## Plasmodium falciparum PF3D7_0526200.2 ADP-ribosylation factor GTPase-activating protein, putative

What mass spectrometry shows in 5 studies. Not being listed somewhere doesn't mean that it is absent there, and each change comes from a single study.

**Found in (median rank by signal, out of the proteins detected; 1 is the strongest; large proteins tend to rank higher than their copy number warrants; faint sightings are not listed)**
asexual blood stage (Plasmodium falciparum with Homo sapiens); rank 2200 of 5900 (1 study)
cultured cells; rank 2100 of 3500 (1 study)
gametocytes; rank 2600 of 4300 (1 study)

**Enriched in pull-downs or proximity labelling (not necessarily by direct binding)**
SPM3-BirA*-GFP pull-down vs parental control pull-down [streptavidin pull-downs from Plasmodium falciparum 3D7-iGP stage III gametocytes grown in human erythrocytes]: 2.7-fold (n=3)
PfSAMS-GFP-BirA pull-down vs wild-type NF54 control pull-down [streptavidin pull-downs from schizont-stage Plasmodium falciparum NF54 parasites cultured in human erythrocytes]: quantified only in PfSAMS BioID (n=3)